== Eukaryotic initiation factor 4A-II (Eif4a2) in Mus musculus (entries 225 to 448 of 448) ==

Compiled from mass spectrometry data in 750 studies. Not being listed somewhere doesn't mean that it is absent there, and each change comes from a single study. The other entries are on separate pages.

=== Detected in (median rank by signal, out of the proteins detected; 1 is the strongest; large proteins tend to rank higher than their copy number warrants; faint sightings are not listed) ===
- Y1 cells [no. 1700 of 3400 (1 study)]
- mIMCD-3 cells [no. 2100 of 5100 (2 studies, 1700 to 2400)]
- LM3 cells [no. 2200 of 5800 (1 study)]
- gonadal white adipocytes [no. 2500 of 7600 (1 study)]
- blood basophils [no. 1800 of 3700 (1 study)]
- femur [no. 2300 of 6200 (1 study)]
- iKras PDAC cells [no. 2100 of 5100 (1 study)]
- NIH-3T3 cells [no. 2100 of 5300 (6 studies, 410 to 3100)]
- alveolar type 2 cells [no. 1800 of 3700 (1 study)]
- immortalized macrophages [no. 2100 of 4900 (1 study)]
- mammary tumor cells [no. 1500 of 2700 (1 study)]
- immortalized bone marrow-derived macrophages [no. 2000 of 4400 (1 study)]
- 2-cell embryo [no. 1400 of 2200 (1 study)]
- primary myoblasts [no. 2300 of 6000 (1 study)]
- CD4+ T cells [no. 2500 of 6600 (8 studies, middle half 1800 to 3100)]
- spinal cord macrophages [no. 2800 of 8400 (1 study)]
- intestinal organoids [no. 2100 of 4600 (3 studies, 1300 to 2900)]
- saliva [no. 1700 of 2700 (1 study)]
- kidney (Mus musculus with Mouse kidney parvovirus) [no. 1500 of 2100 (1 study)]
- AML12 cells [no. 2000 of 4100 (1 study)]
- back skin [no. 1900 of 3600 (1 study)]
- induced regulatory T cells [no. 2000 of 3800 (1 study)]
- T cells [no. 2300 of 5100 (4 studies, 750 to 2800)]
- naive CD4+ T cells [no. 2100 of 3800 (3 studies, 940 to 2500)]
- γδT17 cells [no. 2600 of 6100 (1 study)]
- MPC3 cells [no. 1700 of 2500 (1 study)]
- B16-F10 cells [no. 2900 of 7400 (1 study)]
- skin fibroblasts [no. 2500 of 5400 (1 study)]
- spermatogonia [no. 2900 of 7300 (1 study)]
- Ba/F3 cells [no. 2200 of 4300 (2 studies, 1900 to 2600)]
- blood progenitor cells [no. 3100 of 8300 (1 study)]
- gastruloids [no. 2400 of 5000 (1 study)]
- Th17 cells [no. 1900 of 3100 (1 study)]
- preosteoclasts [no. 2600 of 5600 (1 study)]
- activated CD4+ T cells [no. 2300 of 4400 (1 study)]
- neural stem cells [no. 2100 of 3600 (4 studies, 830 to 2800)]
- preMegE bone marrow progenitors [no. 2300 of 4200 (1 study)]
- neocortex [no. 2600 of 5100 (1 study)]
- T-cell blasts [no. 2300 of 4100 (1 study)]
- Hepa 1-6 cells [no. 3200 of 7800 (1 study)]
- bone marrow-derived dendritic cells [no. 2100 of 3200 (1 study)]
- nucleus pulposus [no. 2500 of 4300 (1 study)]
- cytotoxic T cells [no. 3100 of 6600 (5 studies, 2600 to 3200)]
- osteoclasts [no. 2300 of 3400 (1 study)]
- Hoxb8-derived neutrophils [no. 2400 of 3900 (1 study)]
- tendon [no. 2400 of 3600 (1 study)]
- muscle-tendon junction [no. 2300 of 3400 (1 study)]
- NSC-34 cells [no. 3200 of 6300 (1 study)]
- colon epithelium (Mus musculus with Citrobacter rodentium) [no. 3200 of 6300 (1 study)]
- B16 cells [no. 3100 of 5600 (1 study)]
- NCU10K cells [no. 2500 of 3600 (1 study)]
- head [no. 3300 of 5800 (1 study)]
- mini-oocytes [no. 3400 of 6000 (1 study)]
- LLC cells [no. 3200 of 5500 (1 study)]
- N9 microglia [no. 3500 of 6300 (1 study)]
- sperm [no. 2900 of 4200 (3 studies, 1500 to 3100)]
- bone marrow pro/pre-B cells [no. 2900 of 4200 (1 study)]
- Neuro-2a cells [no. 4100 of 6900 (3 studies, 1800 to 4500)]
- ML-1 cells [no. 4100 of 7000 (1 study)]
- AML cells [no. 3700 of 5600 (1 study)]
- lymph node T cells [no. 4800 of 7000 (1 study)]
- hepatoma cells [no. 5300 of 8600 (1 study)]

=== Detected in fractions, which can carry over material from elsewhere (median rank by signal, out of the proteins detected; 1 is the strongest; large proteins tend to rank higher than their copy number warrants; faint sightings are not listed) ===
- bone marrow, cytoplasm [no. 31 of 7300 (1 study)]
- brain microvessels, microvascular fragments [no. 130 of 9100 (1 study)]
- bone marrow, membranes [no. 130 of 8900 (1 study)]
- cerebral cortex, cytosol [no. 140 of 8200 (1 study)]
- hippocampus, cytosol [no. 160 of 7800 (1 study)]
- gastrocnemius muscle, soluble fraction [no. 160 of 4300 (1 study)]
- TKE2 cells, extracellular vesicles [no. 92 of 1200 (1 study)]
- pachytene/diplotene/diakinesis spermatocytes, chromatin [no. 200 of 2000 (1 study)]
- cultured cancer cell lines, extracellular vesicles [no. 180 of 1400 (1 study)]
- C2C12 cells, cytoplasm [no. 420 of 6900 (1 study)]
- hippocampus, soluble fraction [no. 200 of 1500 (1 study)]
- skeletal muscle, myofibrillar fraction [no. 200 of 1100 (1 study)]
- lung, nuclear extract [no. 530 of 7400 (1 study)]
- cerebral cortex, synaptic fraction [no. 260 of 1700 (1 study)]
- inferior colliculus, synaptosome-enriched P2 fraction [no. 430 of 4700 (1 study)]
- cerebral cortex, synaptoneurosomes [no. 610 of 8600 (1 study)]
- retina, membranes [no. 440 of 4200 (1 study)]
- brain, membranes [no. 330 of 2300 (2 studies, 270 to 400)]
- striatum, synaptosomes [no. 630 of 7800 (1 study)]
- skeletal muscle, cytosol [no. 280 of 1500 (1 study)]
- K7M2 cells, extracellular vesicles [no. 190 of 700 (1 study)]
- Melan-A cells, extracellular vesicles [no. 220 of 830 (1 study)]
- Renca cells, extracellular vesicles [no. 220 of 840 (1 study)]
- brain, extracellular vesicles [no. 350 of 2100 (3 studies, 310 to 870)]
- cortical cultures, culture medium (Mus musculus with Human alphaherpesvirus 1) [no. 400 of 2600 (1 study)]
- frontal cortex, synaptosomes [no. 500 of 3000 (1 study)]
- skeletal muscle, soluble fraction [no. 540 of 3100 (1 study)]
- astrocytes, culture medium [no. 570 of 3400 (1 study)]
- cortical neuron soma, soma [no. 760 of 5800 (1 study)]
- brown adipose tissue, mitochondria [no. 650 of 4300 (1 study)]
- J774 macrophages, light membranes [no. 560 of 3100 (1 study)]
- lung, extracellular vesicles [no. 520 of 2600 (1 study)]
- kidney, nuclear extract [no. 860 of 7200 (1 study)]
- retina photoreceptor segments, photoreceptor segments [no. 560 of 3000 (1 study)]
- testis, 80S ribosomes [no. 380 of 1300 (1 study)]
- liver, cytoplasm [no. 840 of 6600 (1 study)]
- brain, nucleus [no. 590 of 3100 (1 study)]
- cortical cultures, culture medium [no. 530 of 2500 (1 study)]
- liver, nuclear extract [no. 900 of 6500 (1 study)]
- hippocampus, synaptosomes [no. 790 of 4800 (3 studies, 550 to 1400)]
- C2C12 cells, nucleus [no. 870 of 5800 (1 study)]
- heart left ventricle, soluble fraction [no. 720 of 3800 (1 study)]
- cerebral cortex, synaptosomes [no. 940 of 6400 (2 studies, 530 to 1400)]
- GT1-7 cells, mitochondria [no. 750 of 3400 (1 study)]
- brain, synaptoneurosomes [no. 870 of 4300 (1 study)]
- brain endothelial cells, extracellular vesicles [no. 970 of 4900 (1 study)]
- liver, membranes [no. 840 of 3500 (1 study)]
- spinal cord, insoluble fraction [no. 890 of 3800 (1 study)]
- pancreas, soluble fraction [no. 960 of 4000 (1 study)]
- GT1-7 cells, light organelle pellet [no. 910 of 3500 (1 study)]
- hippocampus, P2 membrane fraction [no. 820 of 2900 (1 study)]
- primary myoblasts, cytoplasm [no. 1000 of 3800 (1 study)]
- brown adipocytes, mitochondria [no. 940 of 3200 (1 study)]
- heart, membranes [no. 1200 of 4900 (1 study)]
- embryonic stem cells, nucleus [no. 1100 of 4200 (1 study)]
- stem cells, chromatin [no. 1100 of 4300 (1 study)]

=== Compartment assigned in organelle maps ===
- cytosol [RAW264.7 cells]
- cytoplasm [liver]

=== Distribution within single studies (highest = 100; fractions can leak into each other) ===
- blastocyst 100, metaphase II oocytes 24, 1-cell embryo 23, germinal vesicle oocytes 18, down to 2-cell embryo 18
- left atrium 100, right ventricle 98, right atrium 82, left ventricle 30
- spleen 100, kidney 15, lung 8, thymus 7
- cultured microglia 100, BV-2 cells 67, microglia 32
- brain 100, skeletal muscle 85, kidney 76, liver 75, down to bone marrow 27
- dorsal root ganglion 100, dorsal spinal cord 46, paw skin 38, sciatic nerve 22
- fractions of neural stem cells: cytosol 100, whole 58, nucleus 22
- fractions of 4T1 cells: large extracellular vesicles 100, small extracellular vesicles 98, blebbisomes 79, 2800 g pellet 48, down to motile vesicles 30

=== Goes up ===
- trametinib plus nintedanib (3 days) vs untreated [secreted proteins in concentrated culture supernatant of mouse 9091 pancreatic cancer cells]: 4.6x (n=3)
- trametinib plus nintedanib (7 days) vs untreated [secreted proteins in concentrated culture supernatant of mouse 9091 pancreatic cancer cells]: 4x (n=3)
- Eif4a1 knockout vs wild type [splenic B cells from Cd23-cre mice activated for 24 h on CD40L-expressing feeder cells with IL-4]: 4.6x (n=3)
- activated vs naive [primary B cells from mouse lymph nodes]: 3x (n=3)
- LPS and IL-4 (24 h) vs naive [CD19+ B cells sorted from lymph nodes of adult C57BL/6 mice]: 2.2x (n=3)
- TLR9 ligand added vs none, in wild-type B cells stimulated with anti-IgM and anti-CD40 [splenic CD23+ B cells from mice, purified and stimulated in vitro]: 1.4x (n=4)
- TLR9 ligand added vs none, in Rock1 knockout B cells stimulated with anti-IgM and anti-CD40 [splenic CD23+ B cells from mice, purified and stimulated in vitro]: 1.4x (n=4)
- anti-IgM (40 h) vs naive [B cells purified from lymph nodes of adult C57BL/6 mice]: 2.1x (n=3)
- anti-IgM + anti-CD40 (40 h) vs naive [B cells purified from lymph nodes of adult C57BL/6 mice]: 2.3x (n=3)
- anti-IgM + anti-CD40 + IL-4 (40 h) vs naive [B cells purified from lymph nodes of adult C57BL/6 mice]: 2x (n=3)
- anti-IgM + IL-4 (40 h) vs naive [B cells purified from lymph nodes of adult C57BL/6 mice]: 1.6x (n=3)
- blastocyst vs full-grown oocyte [blastocysts from C57BL/6J female x PWK/PhJ male mice, cultured in vitro from 8-cell embryos vs full-grown oocytes of C57BL/6J female mice]: 3x (n=2)
- CD3/CD28 activation for 24 h vs non-stimulated, empty vector [primary CD4+ T cells from mice transduced with an empty vector]: 1.5x (n=4)
- CD3/CD28 activation for 48 h vs non-stimulated, empty vector [primary CD4+ T cells from mice transduced with an empty vector]: 1.5x (n=4)
- 1.5 mM IMT (48 h) vs untreated control [mouse embryonic fibroblasts]: 1.8x (n=4)
- PD0325901 only (CHIR99021 withdrawn) for 3 days vs 2iL [mouse E14Tg2a embryonic stem cells]: 1.6x (n=3)
- Ctu1 knockout vs control, both DMSO [mouse EPP2 pancreatic cancer cells with doxycycline-induced Cas9]: 1.6x (n=5)
- Elp3 knockout vs control, both DMSO [mouse EPP2 pancreatic cancer cells with doxycycline-induced Cas9]: 2.5x (n=5)
- 50 nM rapamycin (40 h) vs DMSO in control cells [mouse EPP2 pancreatic cancer cells with doxycycline-induced Cas9]: 1.5x (n=5)
- Ctu1 knockout vs control, both with 50 nM rapamycin [mouse EPP2 pancreatic cancer cells with doxycycline-induced Cas9]: 2.4x (n=5); this study has 3 more such comparisons
- day 4 neutrophils vs day 0 progenitors, control cells [neutrophils differentiated from mouse Hoxb8 cells for 4 days vs mouse Hoxb8 cell-derived progenitors, before differentiation]: 2.1x (n=3)
- differentiated enterocyte-like state (Wnt inhibition with IWP-2) vs crypt-like state (Wnt stimulation with CHIR99021) [mini-gut organoids grown from mouse Lgr5+ intestinal stem cells in Matrigel]: 4.1x (n=3)
- differentiated (Wnt inhibition, IWP-2) vs crypt-like (Wnt stimulation, CHIR99021) [mini-gut organoids grown in Matrigel from mouse Lgr5+ intestinal stem cells]: 4.2x (n=3)
- 4 weeks vs 1 week of age [kidney of C57BL/6J mice]: 1.5x (n=10)
- postnatal day 1 vs embryonic day 15.5, wild type [whole lenses of postnatal day 1 C57BL/6J mice vs whole lenses of embryonic day 15.5 C57BL/6J mice]: 1.4x (n=3)
- postnatal day 30 vs postnatal day 1, wild type [whole lenses of postnatal day 30 C57BL/6J mice vs whole lenses of postnatal day 1 C57BL/6J mice]: 1.6x (n=3)
- NPLC0393 vs no NPLC0393, both with CCl4 [liver of male C57BL/6 mice]: 2.6x (n=3)
- MYC-driven hepatocellular carcinoma (MYC on) vs normal liver (MYC off) [liver of LAP-tTA/tetO-MYC mice]: 5.3x (n=9)
- 450 mOsm/l medium vs 350 mOsm/l control, both at 37 °C [quiescent primary lung fibroblasts from mice, grown to confluence in culture]: 1.3x (n=2)
- IgE, IL-4 and IL-33 vs untreated [cultured primary mouse mast cells]: 1.9x (n=4)
- tirapazamine-resistant subline (kept in 5 µM tirapazamine) vs parental line [mouse MH22a hepatoma cells]: 1.8x (n=3)
- CpG vs mock [MutuDC dendritic cell line from mouse]: 1.8x (n=3)
- Mettl9 knockout vs wild type [neural stem cells differentiated in culture from mouse E14 embryonic stem cells]: 1.5x (n=3)
- valinomycin vs vehicle [mouse NIH-3T3 fibroblasts]: 1.8x (n=3)
- cycloheximide vs control [mouse NIH/3T3 fibroblasts]: 4.6x (n=4)
- early pachytene vs zygotene spermatocytes [sorted male germ cells from mouse testis]: 2.8x (n=3)
- 4 weeks vs 1 week of age [spleen of C57BL/6J mice]: 3.9x (n=10)
- R6/2 vs non-carrier, both with astrocyte-targeted ZFP [striatum of mice]: 1.9x (n=3)

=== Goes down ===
- sorafenib vs DMSO [C2C12 mouse myotubes]: 2.4x (n=3)
- CD3/CD28 stimulation for 48 h vs not stimulated, Foxk1 knockout [CD8+ T cells from wild-type mice]: 2.7x (n=4)
- neonatal vs normal-hearing adult [cochleae of male BALB/c mice vs cochleae of adult male BALB/c mice]: 2.3x (n=3)
- wild-type C. rodentium-attached cells (6 dpi) vs uninfected [EpCAM+ colonic epithelial cells sorted from distal colon of C57BL/6 mice]: 2.6x (n=3)
- CRM12 C. rodentium-attached cells (6 dpi) vs uninfected [EpCAM+ colonic epithelial cells sorted from distal colon of C57BL/6 mice]: 2.2x (n=3)
- 8 weeks high-fat diet vs 8 weeks regular chow [epididymal visceral white adipose tissue of mice]: 3.8x (n=5)
- 4 weeks high-fat diet then 4 weeks chow vs 8 weeks regular chow [epididymal visceral white adipose tissue of mice]: 2.1x (n=5)
- RDEB vs wild type, 3-4 weeks old [forepaws of mice]: 2.7x (n=3)
- COX10 knockout vs wild type [gastrocnemius muscle of adult male mice]: 1.6x (n=3)
- 48 h vs 0 h [mouse embryonic stem cell-derived gastruloids]: 2.3x (n=3)
- 72 h vs 0 h [mouse embryonic stem cell-derived gastruloids]: 2.8x (n=3)
- 96 h vs 0 h [mouse embryonic stem cell-derived gastruloids]: 2.9x (n=3)
- 120 h vs 0 h [mouse embryonic stem cell-derived gastruloids]: 2.4x (n=3)
- AAV wild-type Rbm20 vs PBS, in wild-type mice [hearts of mice]: 1.4x (n=4)
- LPS (6 h) vs untreated [immortalized mouse macrophages (wild type)]: 1.6x (n=3)
- LPS (24 h) vs untreated [immortalized mouse macrophages (wild type)]: 1.6x (n=3)
- LPS (6 h) vs untreated, in MARCKS knockout cells [immortalized mouse macrophages with CRISPR MARCKS knockout]: 1.5x (n=3)
- high-fat diet-induced obesity vs chow-fed control [inguinal white adipose tissue of adult male C57BL/6J mice]: 2x (n=5)
- wild-type Citrobacter rodentium infection vs uninfected [intestinal epithelial cells isolated from the colon of mice]: 1.6x (n=2)
- unilateral ureteral obstruction vs sham operation [kidney of adult mice]: 1.6x (n=5)
- DEN-induced tumor vs saline-treated liver [mitochondria isolated from liver of adult C3H/HeJ mice]: 2.5x (n=8)
- SEKI melanoma xenograft cachexia vs tumour-free controls, females [liver of BALB/c nude mice]: 1.4x (n=2)
- SEKI melanoma xenograft cachexia vs tumour-free controls, males [liver of BALB/c nude mice]: 1.5x (n=2)
- CCl4 vs olive oil control [liver of male C57BL/6 mice]: 1.7x (n=3)
- advanced NASH (fibrotic) vs normal [liver of mice]: 1.6x (n=8)
- liver-specific Lonp1 knockout vs wild type [liver of mice]: 2.1x (n=3)
- long-acting glucagon analogue vs vehicle, chow diet [liver of mice]: 1.6x (n=4)
- bleomycin vs saline, in Vcan heterozygous mice [lung tissue of mice]: 1.7x (n=3)
- 32 °C vs 37 °C, both in 350 mOsm/l medium [quiescent primary lung fibroblasts from mice, grown to confluence in culture]: 1.3x (n=2)
- Cmtr1 conditional knockout vs control [FACS-sorted naive CD4 T cells from mouse lymph nodes]: 2.7x (n=3)
- 24 h activation with anti-CD3/CD28 vs resting, young mice [naive CD4+ T cells purified from spleens of mice]: 2.1x (n=3)
- valinomycin with oleic acid vs valinomycin alone [mouse NIH-3T3 fibroblasts]: quantified only in Valinomycin (n=3)
- anoxia vs normoxia, both in soft collagen matrix [NIH 3T3 mouse fibroblasts embedded in 3D collagen type I matrices]: 1.6x (n=3)
- activated (CD11a-positive) vs control (CD11a-negative) CD4+ T cells, in wild-type mice [flow-sorted splenic CD4+ T cells from Plasmodium chabaudi-infected mice at day 6 of infection]: 2.3x (n=3)
- activated (CD11a-positive) vs control (CD11a-negative) CD4+ T cells, in P2rx7 knockout mice [flow-sorted splenic CD4+ T cells from Plasmodium chabaudi-infected mice at day 6 of infection]: 3x (n=3)
- human aromatase overexpression (AROM+) vs wild type [testis of 11-month-old male mice]: 1.5x (n=3)

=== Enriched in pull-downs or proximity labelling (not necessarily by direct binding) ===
- FLAG-Eif4a2 isoform 1 pull-down vs empty FLAG vector [anti-FLAG pull-downs from Eif4a2-knockout mouse embryonic stem cells]: 21x (n=3)
- FLAG-Eif4a2 PTC pull-down vs empty FLAG vector [anti-FLAG pull-downs from Eif4a2-knockout mouse embryonic stem cells]: 27x (n=3)
- APEX2 labeling vs APEX2-negative control [streptavidin pull-downs from medial forebrain bundle of adult mice with APEX2 expressed in dopaminergic neurons]: quantified only in MFB APEX2 (n=4)
- APEX2 labeling vs APEX2-negative control [streptavidin pull-downs from ventral midbrain of adult mice with APEX2 expressed in dopaminergic neurons]: quantified only in VM APEX2 (n=4)

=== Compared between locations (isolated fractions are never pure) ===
- MoVes vs small EVs [extracellular vesicles from mouse 4T1 breast cancer cells]: 2.7x lower (n=3)
- MoVes vs large EVs [extracellular vesicles from mouse 4T1 breast cancer cells]: 3.4x lower (n=3)
- pericentric heterochromatin vs whole nuclei, brain [Mus musculus brain]: 35x lower (n=3)
- isolated brain endothelial cells vs full brain tissue [Mus musculus]: 2.4x lower (n=4)
- cerebellum vs hippocampus, males [Mus musculus synaptic membranes]: 2x higher (n=4)
- dorsal spinal cord vs dorsal root ganglia [Mus musculus]: 2.1x lower (n=6)
- kidney vs brain [Mus musculus]: 1.5x lower (n=2)
- left atrium vs left ventricle [heart tissue of mice]: 3.1x higher (n=3)
- pericentric heterochromatin vs whole nuclei, liver [Mus musculus liver]: 170x lower (n=3)
- nucleus vs whole cell input [mouse neural stem cells]: 2.7x lower (n=4)
- nucleus vs cytosol [mouse neural stem cells]: 4.7x lower (n=4)
- preCFU-E vs preMegE, both wild type [Mus musculus]: 2.8x lower (n=3)
- outer nuclear layer vs photoreceptor segments, in control mice [Mus musculus]: 2.3x lower (n=6)
- epithelial cell-enriched fraction vs whole jejunum tissue [Mus musculus]: 2.1x lower (n=9)
- exosomes vs parental cell lysate [Mus musculus T-cell blasts]: 3.6x higher (n=3)
- TIS vs parental cell lysate [Mus musculus T-cell blasts]: 4.2x higher (n=3)
- exosomes vs parental cell lysate [Mus musculus T-cell blasts]: 2.1x higher (n=3)
- thymus vs spleen [Mus musculus]: 16x lower (n=3)